ATP-binding component of a transport system (KPHS_08620) in Klebsiella pneumoniae

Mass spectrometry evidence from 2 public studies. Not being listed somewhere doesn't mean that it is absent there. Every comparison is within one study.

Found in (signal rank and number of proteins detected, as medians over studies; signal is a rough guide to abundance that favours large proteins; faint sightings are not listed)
• cultured cells: no. 1100 of 1900 (2 studies, 780 to 1300)

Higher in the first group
• Klebsiella pneumoniae cultured in LB medium to early stationary phase | oxaborole-resistant mutant 1 vs wild type | 1.8× (n=4)
• Klebsiella pneumoniae cultured in LB medium to early stationary phase | oxaborole-resistant mutant 2 vs wild type | 1.8× (n=4)